# Arabidopsis thaliana homolog of nucleolar protein NOP56 (At1g56110)

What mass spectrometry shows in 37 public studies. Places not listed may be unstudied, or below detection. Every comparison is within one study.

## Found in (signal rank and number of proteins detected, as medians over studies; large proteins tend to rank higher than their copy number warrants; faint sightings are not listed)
- cell suspension culture	no. 190 of 4800 (1 study)
- cultured cells	no. 220 of 3500 (3 studies, 200 to 360)
- embryo	no. 200 of 1900 (1 study)
- root	no. 860 of 7100 (4 studies, 780 to 3300)
- seedling	no. 930 of 4700 (9 studies, middle half 800 to 1700)
- rosette	no. 1300 of 3800 (3 studies, 1000 to 1600)
- shoot	no. 1900 of 4500 (2 studies, 800 to 2900)
- leaf	no. 1700 of 3000 (5 studies, 790 to 1900)
- whole plant	no. 2300 of 4600 (2 studies, 2000 to 2700)

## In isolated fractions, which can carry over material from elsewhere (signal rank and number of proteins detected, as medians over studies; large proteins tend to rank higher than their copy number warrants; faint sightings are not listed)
- root, plasma membrane	no. 74 of 4800 (1 study)
- leaf, cell wall	no. 77 of 2300 (1 study)
- cultured cells, clathrin-coated vesicles	no. 270 of 3400 (1 study)
- chloroplasts	no. 850 of 3700 (1 study)

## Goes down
- nitrogen starvation vs control with nitrogen [Arabidopsis thaliana Col-0 plants]: 2.6× (n=4)
- nitrogen starvation vs control with nitrogen, in atg5 knockout [Arabidopsis thaliana plants]: 5.6× (n=4)
- carbon starvation vs control with carbon, in atg7 knockout [Arabidopsis thaliana plants]: 2.4× (n=4)
- nitrogen starvation vs control with nitrogen, in atg7 knockout [Arabidopsis thaliana plants]: 5.6× (n=4); this study has 2 more such comparisons

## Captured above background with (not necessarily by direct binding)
- AtGRP7 RNA bait pull-down vs empty beads [AtGRP7 RNA-bait pull-downs from nuclear protein extract of Arabidopsis thaliana seedlings vs empty-bead pull-downs from nuclear protein extract of Arabidopsis thaliana seedlings]: 2× (n=4)
- VRN1-FLAG line #24 IP vs IP in wild type without the transgene [anti-FLAG immunoprecipitates from crosslinked nuclei of Arabidopsis thaliana seedlings]: 6× (n=2)
- VRN1-FLAG line #37 IP vs IP in wild type without the transgene [anti-FLAG immunoprecipitates from crosslinked nuclei of Arabidopsis thaliana seedlings]: 8.8× (n=2)
- ACINUS-TurboID vs TurboID-YFP control [streptavidin pull-downs from 10-day-old Arabidopsis thaliana seedlings]: 3.1× (n=3)
- SR45-TurboID vs TurboID-YFP control [streptavidin pull-downs from 10-day-old Arabidopsis thaliana seedlings]: 6× (n=3)
- RSB-TurboID pull-down vs YFP-TurboID control [streptavidin pull-downs from biotin-treated Arabidopsis thaliana seedlings expressing TurboID fusions]: 2.7× (n=3)
- pri-miR159a stem-loop RNA pull-down vs empty beads [streptavidin bead pull-downs of nucleoplasmic extracts from aerial parts of 14-day-old Arabidopsis thaliana Col-0 plants]: 17× (n=4)

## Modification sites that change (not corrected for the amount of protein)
- K161 ubiquitination (K-ε-GG) (AT1G56110): dexamethasone (10 µM, 6 h, VND7 induction) vs mock, in VND7-VP16-GR line [10-day-old Arabidopsis thaliana seedlings]: quantified only in VND7 DEX (n=4)
- K399 ubiquitination (K-ε-GG) (AT1G56110): dexamethasone (10 µM, 6 h, VND7 induction) vs mock, in VND7-VP16-GR line [10-day-old Arabidopsis thaliana seedlings]: 1.9× higher (n=4)
- K413 ubiquitination (K-ε-GG) (AT1G56110): dexamethasone (10 µM, 6 h, VND7 induction) vs mock, in VND7-VP16-GR line [10-day-old Arabidopsis thaliana seedlings]: 2.3× higher (n=4)
- K488 ubiquitination (K-ε-GG) (AT1G56110): dexamethasone (10 µM, 6 h, VND7 induction) vs mock, in VND7-VP16-GR line [10-day-old Arabidopsis thaliana seedlings]: 4.7× higher (n=4)
- K498 ubiquitination (K-ε-GG) (AT1G56110): dexamethasone (10 µM, 6 h, VND7 induction) vs mock, in VND7-VP16-GR line [10-day-old Arabidopsis thaliana seedlings]: 4.1× higher (n=4)